Aedes aegypti 5564713 – 60S acidic ribosomal protein P2 [Q1HRM9]

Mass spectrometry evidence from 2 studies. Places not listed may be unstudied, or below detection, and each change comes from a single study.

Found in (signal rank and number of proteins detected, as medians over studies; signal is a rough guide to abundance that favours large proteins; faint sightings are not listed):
Aag-2 cells (Aedes aegypti with Chikungunya virus)  no. 38 of 1300 (1 study)
Aag-2 cells  no. 42 of 1400 (1 study)
embryo (Aedes aegypti with Wolbachia pipientis)  no. 390 of 1000 (1 study)
testis (Aedes aegypti with Wolbachia pipientis)  no. 620 of 2400 (1 study)